# Neurospora crassa NCU03217 (MRS7 family protein) [Q7SGV2]

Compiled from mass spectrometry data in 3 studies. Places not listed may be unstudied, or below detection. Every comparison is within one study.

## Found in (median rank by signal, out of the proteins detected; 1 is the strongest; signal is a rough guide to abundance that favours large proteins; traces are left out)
- conidia | #1200 of 3600 (1 study)
- mycelium | #1300 of 3600 (1 study)
- cultured cells | #1700 of 3200 (2 studies, 1400 to 2000)